Pericentric heterochromatin compared with whole nuclei in mouse brain

Pericentric heterochromatin was isolated from purified brain nuclei of 3-month-old C57BL/6 mice by sucrose gradient centrifugation and compared with the nuclei it came from. This heterochromatin consists of major satellite repeats around centromeres and clusters into chromocenters. In neurons it carries heavy DNA methylation, which is read by MeCP2. Nuclear envelope and nucleolar material lie next to chromocenters and can co-sediment with them.

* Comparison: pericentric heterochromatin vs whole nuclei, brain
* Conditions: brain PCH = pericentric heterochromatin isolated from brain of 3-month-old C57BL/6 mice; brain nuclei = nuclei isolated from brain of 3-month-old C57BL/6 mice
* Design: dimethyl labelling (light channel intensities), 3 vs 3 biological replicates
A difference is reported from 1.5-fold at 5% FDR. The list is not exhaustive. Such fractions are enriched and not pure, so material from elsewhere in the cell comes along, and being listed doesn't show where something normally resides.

Of 2327 proteins tested, 49 were higher and 248 lower in “brain PCH” than in “brain nuclei”.

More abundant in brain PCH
* Top1 – DNA topoisomerase 1 | 240x, 3/3 agree, q=0.005
* Top2b – DNA topoisomerase 2-beta | 150x, 3/3 agree, q=0.01
* Ndc1 – Nucleoporin NDC1 | 150x, 2/2 agree, q=0.02
* Pbrm1 – Protein polybromo-1 | 140x, 3/3 agree, q=0.007
* Znf512 – Zinc finger protein 512 | 140x, 2/2 agree, q=0.01
* Tmem209 – Transmembrane protein 209 | 130x, 3/3 agree, q=0.01
* Nsd1 – Histone-lysine N-methyltransferase, H3 lysine-36 specific | 110x, 2/2 agree, q=0.02
* Hmgb1 – High mobility group protein B1 | 83x, 2/2 agree, q=0.02
* Sub1 – Activated RNA polymerase II transcriptional coactivator p15 | 81x, 3/3 agree, q=0.03
* Smpd4 – Sphingomyelin phosphodiesterase 4 | 73x, 3/3 agree, q=0.006
* Chd2 – Chromodomain-helicase-DNA-binding protein 2 | 66x, 3/3 agree, q=0.007
* Sun1 – SUN domain-containing protein 1 | 53x, 3/3 agree, q=0.007
* Zmym4 – Zinc finger MYM-type protein 4 | 42x, 3/3 agree, q=0.04
* Trip12 – E3 ubiquitin-protein ligase TRIP12 | 38x, 3/3 agree, q=0.03
* Mecp2 – Methyl-CpG-binding protein 2 | 33x, 3/3 agree, q=0.01
* Macroh2a2 – Core histone macro-H2A.2 | 33x, 3/3 agree, q=0.03
* Lig3 – DNA ligase 3 | 33x, 3/3 agree, q=0.02
* Lemd3 – Inner nuclear membrane protein Man1 | 31x, 3/3 agree, q=0.009
* Sun2 – SUN domain-containing protein 2 | 29x, 2/2 agree, q=0.04
* Tor1aip1 – Torsin-1A-interacting protein 1 | 25x, 3/3 agree, q=0.02
* Macroh2a1 – Core histone macro-H2A.1 | 23x, 3/3 agree, q=0.04
* Srpra – Signal recognition particle receptor subunit alpha | 21x, 3/3 agree, q=0.04
* Ahctf1 – Protein ELYS | 21x, 3/3 agree, q=0.04
* Tcf20 – Transcription factor 20 | 20x, 3/3 agree, q=0.04
* Hp1bp3 – Heterochromatin protein 1-binding protein 3 | 20x, 3/3 agree, q=0.007
* Tmem201 – Transmembrane protein 201 | 20x, 3/3 agree, q=0.01
* H1-0 – Histone H1.0 | 20x, 3/3 agree, q=0.02
* Pom121 – Nuclear envelope pore membrane protein POM 121 | 20x, 3/3 agree, q=0.02
* Chd8 – Chromodomain-helicase-DNA-binding protein 8 | 19x, 3/3 agree, q=0.02
* Ctcf – Transcriptional repressor CTCF | 17x, 3/3 agree, q=0.03
* Chd5 – Chromodomain helicase DNA binding protein 5 | 17x, 3/3 agree, q=0.04
* H1-2 – Histone H1.2 | 17x, 3/3 agree, q=0.02
* Emc1 – ER membrane protein complex subunit 1 | 16x, 3/3 agree, q=0.04
* Znf281 – Zinc finger protein 281 | 16x, 3/3 agree, q=0.04
* Gnl3l – Guanine nucleotide-binding protein-like 3-like protein | 16x, 3/3 agree, q=0.03
* H1-5 – Histone H1.5 | 16x, 3/3 agree, q=0.01
* Erlin1 – Erlin-1 | 15x, 3/3 agree, q=0.03
* Nup210 – Nuclear pore membrane glycoprotein 210 | 12x, 3/3 agree, q=0.03
* Gtf3c1 – General transcription factor 3C polypeptide 1 | 12x, 3/3 agree, q=0.04
* Psip1 – PC4 and SFRS1-interacting protein | 12x, 3/3 agree, q=0.04
* Lrrc59 – Leucine-rich repeat-containing protein 59 | 12x, 3/3 agree, q=0.04
* Smarca4 – SWI/SNF-related matrix-associated actin-dependent regulator of chromatin subfamily A member 4 | 11x, 3/3 agree, q=0.04
* H1-4 – Histone H1.4 | 10x, 3/3 agree, q=0.03
* Ddx21 – Nucleolar RNA helicase 2 | 10x, 3/3 agree, q=0.04
* Syne2 – Nesprin-2 | 9.8x, 3/3 agree, q=0.04
* Ckap4 – Cytoskeleton-associated protein 4 | 9.5x, 3/3 agree, q=0.04
* Pogz – Pogo transposable element with ZNF domain | 9.1x, 3/3 agree, q=0.05
* Smarca5 – SWI/SNF-related matrix-associated actin-dependent regulator of chromatin subfamily A member 5 | 8.2x, 3/3 agree, q=0.03
* Chd4 – Chromodomain-helicase-DNA-binding protein 4 | 5.3x, 3/3 agree, q=0.05

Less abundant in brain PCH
* Aco2 – Aconitate hydratase, mitochondrial | 540x, 3/3 agree, q=0.006
* Srsf6 – Serine/arginine-rich splicing factor 6 | 450x, 2/2 agree, q=0.006
* Pc – Pyruvate carboxylase, mitochondrial | 390x, 2/2 agree, q=0.02
* P4hb – Protein disulfide-isomerase | 240x, 3/3 agree, q=0.006
* Gls – Glutaminase kidney isoform, mitochondrial | 210x, 2/2 agree, q=0.01
* Calr – Calreticulin | 180x, 3/3 agree, q=0.006
* Ganab – Neutral alpha-glucosidase AB | 180x, 2/2 agree, q=0.02
* Psap – Prosaposin | 170x, 2/2 agree, q=0.02
* Prdx3 – Thioredoxin-dependent peroxide reductase, mitochondrial | 160x, 2/2 agree, q=0.02
* Dpysl2 – Dihydropyrimidinase-related protein 2 | 150x, 3/3 agree, q=0.006
* Srsf1 – Serine/arginine-rich splicing factor 1 | 150x, 3/3 agree, q=0.005
* Hspd1 – 60 kDa heat shock protein, mitochondrial | 140x, 3/3 agree, q=0.006
* Idh3b – Isocitrate dehydrogenase | 140x, 3/3 agree, q=0.007
* Got2 – Aspartate aminotransferase, mitochondrial | 130x, 3/3 agree, q=0.006
* Idh3a – Isocitrate dehydrogenase [NAD] subunit alpha, mitochondrial | 120x, 3/3 agree, q=0.006
* Fh – Fumarate hydratase, mitochondrial | 120x, 3/3 agree, q=0.02
* Cltc – Clathrin heavy chain 1 | 96x, 3/3 agree, q=0.006
* Srsf2 – Serine/arginine-rich splicing factor 2 | 89x, 3/3 agree, q=0.006
* Lsm3 – U6 snRNA-associated Sm-like protein LSm3 | 89x, 2/2 agree, q=0.02
* Pdha1 – Pyruvate dehydrogenase E1 component subunit alpha, somatic form, mitochondrial | 88x, 3/3 agree, q=0.02
* Pdia3 – Protein disulfide-isomerase A3 | 85x, 3/3 agree, q=0.006
* Gpd2 – Glycerol-3-phosphate dehydrogenase, mitochondrial | 73x, 2/2 agree, q=0.03
* Uggt1 – UDP-glucose:glycoprotein glucosyltransferase 1 | 72x, 3/3 agree, q=0.02
* Hyou1 – Hypoxia up-regulated protein 1 | 70x, 2/2 agree, q=0.02
* Ncbp2 – Nuclear cap-binding protein subunit 2 | 69x, 2/2 agree, q=0.02
* Sdha – Succinate dehydrogenase [ubiquinone] flavoprotein subunit, mitochondrial | 65x, 3/3 agree, q=0.02
* Srsf4 – Serine/arginine-rich splicing factor 4 | 64x, 3/3 agree, q=0.006
* Mdh2 – Malate dehydrogenase, mitochondrial | 64x, 3/3 agree, q=0.02
* Lsm2 – U6 snRNA-associated Sm-like protein LSm2 | 61x, 3/3 agree, q=0.007
* Srsf7 – Serine/arginine-rich splicing factor 7 | 61x, 3/3 agree, q=0.006
* Ogdh – 2-oxoglutarate dehydrogenase complex component E1 | 59x, 3/3 agree, q=0.02
* Lsm5 – U6 snRNA-associated Sm-like protein LSm5 | 57x, 2/2 agree, q=0.04
* Eri3 – ERI1 exoribonuclease 3 | 55x, 2/2 agree, q=0.04
* Dlat – Dihydrolipoyllysine-residue acetyltransferase component of pyruvate dehydrogenase complex, mitochondrial | 54x, 3/3 agree, q=0.02
* Pkm – Pyruvate kinase PKM | 51x, 2/2 agree, q=0.04
* Atp1b2 – Sodium/potassium-transporting ATPase subunit beta-2 | 50x, 2/2 agree, q=0.03
* Hsp90b1 – Endoplasmin | 47x, 3/3 agree, q=0.006
* Stip1 – Stress-induced-phosphoprotein 1 | 47x, 3/3 agree, q=0.04
* Rbm3 – RNA-binding protein 3 | 47x, 3/3 agree, q=0.01
* Srsf5 – Serine/arginine-rich splicing factor 5 | 45x, 3/3 agree, q=0.006
* Tra2b – Transformer-2 protein homolog beta | 44x, 3/3 agree, q=0.006
* S100a1 – Protein S100-A1 | 43x, 3/3 agree, q=0.02
* Ldhb – L-lactate dehydrogenase B chain | 43x, 3/3 agree, q=0.02
* Get3 – ATPase GET3 | 40x, 2/2 agree, q=0.03
* Hbb-b1 – Hemoglobin subunit beta-1 | 38x, 3/3 agree, q=0.02
* Lsm8 – U6 snRNA-associated Sm-like protein LSm8 | 38x, 3/3 agree, q=0.01
* Pcyox1 – Prenylcysteine oxidase 1 | 36x, 3/3 agree, q=0.01
* Sh3gl2 – Endophilin-A1 | 36x, 3/3 agree, q=0.02
* Pdia6 – Protein disulfide-isomerase A6 | 36x, 2/2 agree, q=0.04
* Eif4a2 – Eukaryotic initiation factor 4A-II | 35x, 3/3 agree, q=0.02
* Cs – Citrate synthase, mitochondrial | 32x, 3/3 agree, q=0.02
* Nme2 – Nucleoside diphosphate kinase B | 32x, 2/2 agree, q=0.04
* Fam169a – Soluble lamin-associated protein of 75 kDa | 31x, 2/2 agree, q=0.03
* Hspa9 – Stress-70 protein, mitochondrial | 29x, 2/2 agree, q=0.04
* G3bp1 – Ras GTPase-activating protein-binding protein 1 | 28x, 3/3 agree, q=0.02
* Nceh1 – Neutral cholesterol ester hydrolase 1 | 26x, 3/3 agree, q=0.02
* Calu – Calumenin | 26x, 3/3 agree, q=0.04
* Gnao1 – Guanine nucleotide-binding protein G(o) subunit alpha | 25x, 3/3 agree, q=0.03
* Gdi1 – Rab GDP dissociation inhibitor alpha | 23x, 3/3 agree, q=0.04
* Zranb2 – Zinc finger Ran-binding domain-containing protein 2 | 23x, 3/3 agree, q=0.04
* Ppp1r8 – Nuclear inhibitor of protein phosphatase 1 | 22x, 3/3 agree, q=0.03
* Septin7 – Septin-7 | 21x, 3/3 agree, q=0.03
* Pabpn1 – Polyadenylate-binding protein 2 | 19x, 3/3 agree, q=0.02
* Actr3 – Actin-related protein 3 | 19x, 3/3 agree, q=0.04
* Pdhb – Pyruvate dehydrogenase E1 component subunit beta, mitochondrial | 19x, 3/3 agree, q=0.04
* Apmap – Adipocyte plasma membrane-associated protein | 19x, 3/3 agree, q=0.02
* Atp1b1 – Sodium/potassium-transporting ATPase subunit beta-1 | 18x, 3/3 agree, q=0.03
* Ctbp1 – C-terminal-binding protein 1 | 18x, 3/3 agree, q=0.05
* Gorasp2 – Golgi reassembly-stacking protein 2 | 18x, 3/3 agree, q=0.04
* Eno1 – Alpha-enolase | 17x, 2/2 agree, q=0.04
* Atp1a3 – Sodium/potassium-transporting ATPase subunit alpha-3 | 17x, 3/3 agree, q=0.02
* Cct7 – T-complex protein 1 subunit eta | 17x, 3/3 agree, q=0.04
* Sdhb – Succinate dehydrogenase [ubiquinone] iron-sulfur subunit, mitochondrial | 16x, 3/3 agree, q=0.05
* Ywhaq – 14-3-3 protein theta | 15x, 3/3 agree, q=0.04
* Tial1 – Nucleolysin TIAR | 15x, 3/3 agree, q=0.03
* Tkt – Transketolase | 14x, 3/3 agree, q=0.04
* Rab2a/Rab2b – Ras-related protein Rab-2A | 13x, 3/3 agree, q=0.04
* Ywhaz – 14-3-3 protein zeta/delta | 13x, 3/3 agree, q=0.03
* Eif2s3x – Eukaryotic translation initiation factor 2 subunit 3, X-linked | 12x, 3/3 agree, q=0.04
* Glul – Glutamine synthetase | 11x, 3/3 agree, q=0.03
* Eno2 – Gamma-enolase | 11x, 3/3 agree, q=0.04
* Tra2a – Transformer-2 protein homolog alpha | 10x, 3/3 agree, q=0.03
* Ywhae – 14-3-3 protein epsilon | 9.9x, 3/3 agree, q=0.04
* Atp5f1c – ATP synthase F(1) complex subunit gamma, mitochondrial | 9.4x, 3/3 agree, q=0.04
* Srrt – Serrate RNA effector molecule homolog | 9.3x, 3/3 agree, q=0.02
* Gnb1 – Guanine nucleotide-binding protein G(I)/G(S)/G(T) subunit beta-1 | 9.1x, 3/3 agree, q=0.04
* Atp5f1a – ATP synthase F(1) complex subunit alpha, mitochondrial | 6.4x, 3/3 agree, q=0.04
* Hnrnpab – Heterogeneous nuclear ribonucleoprotein A/B | 6x, 3/3 agree, q=0.04
* Srsf3 – Serine/arginine-rich splicing factor 3 | 5.5x, 3/3 agree, q=0.04
* Vsnl1 – Visinin-like protein 1 | 5.5x, 3/3 agree, q=0.05
* Pura – Transcriptional activator protein Pur-alpha | 5.2x, 3/3 agree, q=0.04
* Hnrnph3 – Heterogeneous nuclear ribonucleoprotein H3 | 5x, 3/3 agree, q=0.05
* Hnrnpk – Heterogeneous nuclear ribonucleoprotein K | 4.8x, 3/3 agree, q=0.04

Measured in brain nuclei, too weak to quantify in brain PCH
* Snca – Alpha-synuclein | 3/3 replicates
* Hspe1 – 10 kDa heat shock protein, mitochondrial | 3/3 replicates
* Sod2 – Superoxide dismutase [Mn], mitochondrial | 3/3 replicates
* Aldh5a1 – Succinate-semialdehyde dehydrogenase, mitochondrial | 3/3 replicates
* Mdh1 – Malate dehydrogenase, cytoplasmic | 3/3 replicates
* Srsf9 – Serine/arginine-rich splicing factor 9 | 3/3 replicates
* Basp1 – Brain acid soluble protein 1 | 3/3 replicates
* Nucb1 – Nucleobindin-1 | 3/3 replicates
* Pgk1 – Phosphoglycerate kinase 1 | 3/3 replicates
* Abat – 4-aminobutyrate aminotransferase, mitochondrial | 3/3 replicates
* Rtn1 – Reticulon-1 | 3/3 replicates
* Ctsd – Cathepsin D | 3/3 replicates
* Erp29 – Endoplasmic reticulum resident protein 29 | 3/3 replicates
* Sncb – Beta-synuclein | 3/3 replicates
* Ldha – L-lactate dehydrogenase A chain | 3/3 replicates
* Pdia4 – Protein disulfide-isomerase A4 | 3/3 replicates
* Acaa1a – 3-ketoacyl-CoA thiolase A, peroxisomal | 3/3 replicates
* Prkcsh – Glucosidase 2 subunit beta | 3/3 replicates
* Septin11 – Septin-11 | 3/3 replicates
* Ncam1 – Neural cell adhesion molecule 1 | 3/3 replicates
* Rtn4 – Reticulon-4 | 3/3 replicates
* Mapk1 – Mitogen-activated protein kinase 1 | 3/3 replicates
* Pacsin1 – Protein kinase C and casein kinase substrate in neurons protein 1 | 3/3 replicates
* Slc1a2 – Excitatory amino acid transporter 2 | 3/3 replicates
* Clta – Clathrin light chain | 3/3 replicates
* Dbi – Acyl-CoA-binding protein | 3/3 replicates
* Mrpl12 – Large ribosomal subunit protein bL12m | 3/3 replicates
* Ctsb – Cathepsin B | 3/3 replicates
* Pvalb – Parvalbumin alpha | 3/3 replicates
* Atp1a2 – Sodium/potassium-transporting ATPase subunit alpha-2 | 3/3 replicates
* Hspa13 – Heat shock 70 kDa protein 13 | 3/3 replicates
* Fkbp2 – Peptidyl-prolyl cis-trans isomerase FKBP2 | 3/3 replicates
* Hibadh – 3-hydroxyisobutyrate dehydrogenase, mitochondrial | 3/3 replicates
* Prmt1 – Protein arginine N-methyltransferase 1 | 3/3 replicates
* Anxa5 – Annexin A5 | 3/3 replicates
* Cat – Catalase | 3/3 replicates
* Ndrg4 – Protein NDRG4 | 3/3 replicates
* Pebp1 – Phosphatidylethanolamine-binding protein 1 | 3/3 replicates
* Gstp1/Gstp2 – Glutathione S-transferase P 1 | 3/3 replicates
* Hmgcl – Hydroxymethylglutaryl-CoA lyase, mitochondrial | 3/3 replicates
* Acsbg1 – Long-chain-fatty-acid--CoA ligase ACSBG1 | 3/3 replicates
* Acot13 – Acyl-coenzyme A thioesterase 13 | 3/3 replicates
* Syp – Synaptophysin | 3/3 replicates
* Sri – Sorcin | 3/3 replicates
* Pfn2 – Profilin-2 | 3/3 replicates
* Ca2 – Carbonic anhydrase 2 | 3/3 replicates
* Acaa2 – 3-ketoacyl-CoA thiolase, mitochondrial | 3/3 replicates
* Psmb4 – Proteasome subunit beta type-4 | 3/3 replicates
* Eif5 – Eukaryotic translation initiation factor 5 | 3/3 replicates
* Ahcyl1/Ahcyl2 – S-adenosylhomocysteine hydrolase-like protein 1 | 3/3 replicates
* Hint2 – Adenosine 5'-monophosphoramidase HINT2 | 3/3 replicates
* Epdr1 – Mammalian ependymin-related protein 1 | 3/3 replicates
* Acadl – Long-chain specific acyl-CoA dehydrogenase, mitochondrial | 3/3 replicates
* Iars2 – Isoleucine--tRNA ligase, mitochondrial | 3/3 replicates
* Pygb – Glycogen phosphorylase, brain form | 3/3 replicates
* Ak3 – GTP:AMP phosphotransferase AK3, mitochondrial | 3/3 replicates
* Acot7 – Cytosolic acyl coenzyme A thioester hydrolase | 3/3 replicates
* Snap91 – Clathrin coat assembly protein AP180 | 3/3 replicates
* Bphl – Serine hydrolase BPHL | 3/3 replicates
* Mthfd1l – Monofunctional C1-tetrahydrofolate synthase, mitochondrial | 3/3 replicates
* Rac1/Rac2 – Ras-related C3 botulinum toxin substrate 1 | 3/3 replicates
* Gstk1 – Glutathione S-transferase kappa 1 | 3/3 replicates
* Tagln3 – Transgelin-3 | 3/3 replicates
* Rala/Ralb – Ras-related protein Ral-A | 3/3 replicates
* Dstn – Destrin | 3/3 replicates
* Ppt1 – Palmitoyl-protein thioesterase 1 | 3/3 replicates
* Uqcr10 – Cytochrome b-c1 complex subunit 9 | 3/3 replicates
* Ube2n – Ubiquitin-conjugating enzyme E2 N | 3/3 replicates
* Arf1/Arf3/Arf2 – ADP-ribosylation factor 1 | 3/3 replicates
* Phgdh – D-3-phosphoglycerate dehydrogenase | 3/3 replicates
* Hint1 – Adenosine 5'-monophosphoramidase HINT1 | 3/3 replicates
* Ppp3cb – Serine/threonine-protein phosphatase 2B catalytic subunit beta isoform | 3/3 replicates
* Rab3c – Ras-related protein Rab-3C | 3/3 replicates
* Dpysl5 – Dihydropyrimidinase-related protein 5 | 3/3 replicates
* Hsd17b11 – Estradiol 17-beta-dehydrogenase 11 | 3/3 replicates
* Acbd3 – Golgi resident protein GCP60 | 3/3 replicates
* Ppa2 – Inorganic pyrophosphatase 2, mitochondrial | 3/3 replicates
* Etfb – Electron transfer flavoprotein subunit beta | 3/3 replicates
* Pdk2 – [Pyruvate dehydrogenase (acetyl-transferring)] kinase isozyme 2, mitochondrial | 3/3 replicates
* Rab18 – Ras-related protein Rab-18 | 3/3 replicates
* Coro1a – Coronin-1A | 3/3 replicates
* Psma3 – Proteasome subunit alpha type-3 | 3/3 replicates
* Naxe – NAD(P)H-hydrate epimerase | 3/3 replicates
* Ube2d2/Ube2d3/Ube2d2b – Ubiquitin-conjugating enzyme E2 D2 | 3/3 replicates
* Rap1gds1 – Rap1 GTPase-GDP dissociation stimulator 1 | 3/3 replicates
* Fnbp4 – Formin-binding protein 4 | 3/3 replicates
* Rhoa/Rhoc – Transforming protein RhoA | 3/3 replicates
* Nptn – Neuroplastin | 3/3 replicates
* Pdxk – Pyridoxal kinase | 3/3 replicates
* Pmpca – Mitochondrial-processing peptidase subunit alpha | 3/3 replicates
* Bsg – Basigin | 3/3 replicates
* Psmd1 – 26S proteasome non-ATPase regulatory subunit 1 | 3/3 replicates
* Qdpr – Dihydropteridine reductase | 3/3 replicates
* Fbxo2 – F-box only protein 2 | 3/3 replicates
* Calb1 – Calbindin | 3/3 replicates
* Psmc2 – 26S proteasome regulatory subunit 7 | 3/3 replicates
* Ppp1r7 – Protein phosphatase 1 regulatory subunit 7 | 3/3 replicates
* Cnpy2 – Protein canopy homolog 2 | 3/3 replicates
* Btf3 – Transcription factor BTF3 | 3/3 replicates
* Glod4 – Glyoxalase domain-containing protein 4 | 3/3 replicates
* Mgll – Monoglyceride lipase | 3/3 replicates
* Pcsk1n – ProSAAS | 3/3 replicates
* Septin2 – Septin-2 | 3/3 replicates
* Crym – Ketimine reductase mu-crystallin | 3/3 replicates
* Asah1 – Acid ceramidase | 3/3 replicates
* Mad2l1bp – MAD2L1-binding protein | 3/3 replicates
* Sugt1 – Protein SGT1 homolog | 3/3 replicates
* Acadvl – Very long-chain specific acyl-CoA dehydrogenase, mitochondrial | 3/3 replicates
* Ndrg1 – Protein NDRG1 | 3/3 replicates
* Isoc2a – Isochorismatase domain-containing protein 2A | 3/3 replicates
* Clip1 – CAP-Gly domain-containing linker protein 1 | 3/3 replicates
* Hint3 – Adenosine 5'-monophosphoramidase HINT3 | 3/3 replicates
* Oat – Ornithine aminotransferase, mitochondrial | 3/3 replicates
* Acadsb – Short/branched chain specific acyl-CoA dehydrogenase, mitochondrial | 3/3 replicates
* Timm8a1/Timm8a2 – Mitochondrial import inner membrane translocase subunit Tim8 A | 3/3 replicates
* Ap1g1 – AP-1 complex subunit gamma-1 | 3/3 replicates
* Slc3a2 – Amino acid transporter heavy chain SLC3A2 | 3/3 replicates
* Entpd5 – Ectonucleoside triphosphate diphosphohydrolase 5 | 3/3 replicates
* Apoo – MICOS complex subunit Mic26 | 3/3 replicates
* Mettl3 – N(6)-adenosine-methyltransferase catalytic subunit METTL3 | 3/3 replicates
* Hdhd2 – Haloacid dehalogenase-like hydrolase domain-containing protein 2 | 3/3 replicates
* Gstz1 – Maleylacetoacetate isomerase | 3/3 replicates
* Trap1 – Heat shock protein 75 kDa, mitochondrial | 3/3 replicates
* Ermn – Ermin | 3/3 replicates
* Gaa – Lysosomal alpha-glucosidase | 3/3 replicates
* Hibch – 3-hydroxyisobutyryl-CoA hydrolase, mitochondrial | 3/3 replicates
* Sparcl1 – SPARC-like protein 1 | 3/3 replicates
* Cdc37 – Hsp90 co-chaperone Cdc37 | 3/3 replicates
* Gpd1 – Glycerol-3-phosphate dehydrogenase [NAD(+)], cytoplasmic | 3/3 replicates
* Gda – Guanine deaminase | 3/3 replicates
* Npepps – Puromycin-sensitive aminopeptidase | 3/3 replicates
* Nenf – Neudesin | 3/3 replicates
* M6pr – Cation-dependent mannose-6-phosphate receptor | 3/3 replicates
* Metap2 – Methionine aminopeptidase 2 | 3/3 replicates
* Efhd2 – EF-hand domain-containing protein D2 | 3/3 replicates
* Plcb1 – 1-phosphatidylinositol 4,5-bisphosphate phosphodiesterase beta-1 | 3/3 replicates
* Gnai1/Gnai3 – Guanine nucleotide-binding protein G(i) subunit alpha-1 | 3/3 replicates
* Mydgf – Myeloid-derived growth factor | 3/3 replicates
* Gabarapl2 – Gamma-aminobutyric acid receptor-associated protein-like 2 | 3/3 replicates
* Gad1 – Glutamate decarboxylase 1 | 3/3 replicates
* Nrcam – Neuronal cell adhesion molecule | 3/3 replicates
* Cbll1 – E3 ubiquitin-protein ligase Hakai | 3/3 replicates
* Pafah1b2 – Platelet-activating factor acetylhydrolase IB subunit alpha2 | 3/3 replicates
* Psmb5 – Proteasome subunit beta type-5 | 3/3 replicates
* Cdc42 – Cell division control protein 42 homolog | 3/3 replicates
* Sez6l2 – Seizure 6-like protein 2 | 3/3 replicates
* Pccb – Propionyl-CoA carboxylase beta chain, mitochondrial | 3/3 replicates
* Bod1 – Biorientation of chromosomes in cell division protein 1 | 3/3 replicates
* Kbtbd11 – Kelch repeat and BTB domain-containing protein 11 | 3/3 replicates
* Sdf4 – 45 kDa calcium-binding protein | 3/3 replicates
* Rragc/Rragd – Ras-related GTP-binding protein C | 3/3 replicates
* Nsfl1c – NSFL1 cofactor p47 | 3/3 replicates
* Dbt – Lipoamide acyltransferase component of branched-chain alpha-keto acid dehydrogenase complex, mitochondrial | 3/3 replicates
* Aldh18a1 – Delta-1-pyrroline-5-carboxylate synthase | 3/3 replicates
* Wbp2 – WW domain-binding protein 2 | 3/3 replicates

Enriched proteins include MeCP2, macroH2A.1 and macroH2A.2, HP1-binding protein 3, linker histone H1.0 and topoisomerases, consistent with compact, methylated chromatin. Inner nuclear membrane and pore proteins (SUN1, SUN2, MAN1, NDC1, POM121) are also enriched, and microscopy in the same study showed such proteins do not accumulate at chromocenters, so they likely mark co-purifying nuclear envelope. The depleted side is dominated by mitochondrial TCA-cycle enzymes, ER chaperones and SR splicing factors, reflecting cytoplasmic carry-over and nucleoplasmic proteins in the crude nuclei.